DUF1318 domain-containing protein (PA5305) in Pseudomonas aeruginosa [Q9HTP9]

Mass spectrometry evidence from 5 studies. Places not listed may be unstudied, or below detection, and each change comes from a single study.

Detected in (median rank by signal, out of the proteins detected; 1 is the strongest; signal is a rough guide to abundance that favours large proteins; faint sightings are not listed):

cultured cells [rank 1400 of 2500 (4 studies, 960 to 1700)]

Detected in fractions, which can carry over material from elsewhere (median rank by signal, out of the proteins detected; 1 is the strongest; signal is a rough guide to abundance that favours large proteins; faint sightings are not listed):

cultured cells, extracellular vesicles [rank 100 of 1800 (1 study)]

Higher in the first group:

Pseudomonas aeruginosa clinical isolate LESB58 grown in cation-adjusted Mueller-Hinton broth; hydrogen peroxide (2 h) vs untreated 2 h control: 1.8-fold (n=4)

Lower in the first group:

Pseudomonas aeruginosa clinical isolate LESB58 grown in cation-adjusted Mueller-Hinton broth; carbenicillin (4 h) vs untreated 4 h control: 2-fold (n=4)